RSC3 Chromatin structure-remodeling complex protein RSC3 in Saccharomyces cerevisiae

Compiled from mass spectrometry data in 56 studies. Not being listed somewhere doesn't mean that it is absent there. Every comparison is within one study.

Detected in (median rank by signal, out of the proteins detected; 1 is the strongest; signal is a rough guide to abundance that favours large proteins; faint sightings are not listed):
cultured cells | rank 1700 of 3700 (49 studies, middle half 1400 to 2000)

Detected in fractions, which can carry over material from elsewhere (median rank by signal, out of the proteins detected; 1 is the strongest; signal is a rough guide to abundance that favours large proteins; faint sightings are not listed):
cultured cells, chromatin | rank 150 of 4300 (2 studies, 58 to 240)
cultured cells, insoluble fraction | rank 730 of 3300 (1 study)
cultured cells, nucleus | rank 840 of 3400 (1 study)
cultured cells, mitochondria | rank 1000 of 3500 (2 studies, 850 to 1200)

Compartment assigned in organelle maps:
nucleus | yeast cells

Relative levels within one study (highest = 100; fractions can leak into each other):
fractions of cultured cells: whole 100, crude membranes 83, carbonate-washed membranes 54, ER membranes, Rtn1 immunoisolation 42
fractions of cultured cells: 3,000 g pellet 100, 1,000 g pellet 96, 6,000 g pellet 79, 24,000 g pellet 76, down to cytosol 4

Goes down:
42 °C for 30 min vs 25 °C, in Saccharomyces cerevisiae cultures (total lysate): 2.9-fold (n=3)
Zeocin vs untreated, in wild-type cells, in chromatin fraction of alpha-factor G1-arrested Saccharomyces cerevisiae cells: 3.4-fold (n=3)
42 °C for 60 min vs 25 °C, Hsf1-depleted Msn2/4-deleted cells, in Saccharomyces cerevisiae cells: 2.9-fold (n=3)
Hsf1 depletion with Msn2/Msn4 deletion vs wild type, at 42 °C for 60 min, in Saccharomyces cerevisiae cells: 3.2-fold (n=3)
ethanol vs glucose as carbon source, wild type, in Saccharomyces cerevisiae cells: 1.5-fold (n=4)

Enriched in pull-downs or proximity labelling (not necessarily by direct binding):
Sgo1-6His-3Flag pull-down vs untagged control, in affinity purifications of Sgo1-6His-3Flag from Saccharomyces cerevisiae cells arrested in benomyl vs affinity purifications from Saccharomyces cerevisiae cells arrested in benomyl: quantified only in wild-type Sgo1 (n=3)

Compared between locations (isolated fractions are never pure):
pellet vs supernatant fraction, unstressed, in high-speed sedimentation fractions of cross-linked lysate of Saccharomyces cerevisiae cells expressing Myc-tagged Tpk3: 2.4-fold higher (n=3)
Elo3-isolated ER membranes vs whole cell lysate, in Saccharomyces cerevisiae cells expressing Elo3 bait grown in SCD complete medium: 1.6-fold lower (n=3)
Rtn1-isolated ER membranes vs whole cell lysate, in Saccharomyces cerevisiae cells expressing Rtn1 bait grown in SCD complete medium: 1.8-fold lower (n=3)

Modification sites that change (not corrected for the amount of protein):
S236 phosphorylation (Q06639): 8 days of starvation vs exponential growth, both untreated, in Saccharomyces cerevisiae cells grown in SD medium: 1.7-fold higher (n=3)
S236 phosphorylation (Q06639): heat shock vs exponential growth, both untreated, in Saccharomyces cerevisiae cells grown in SD medium: 1.8-fold higher (n=3)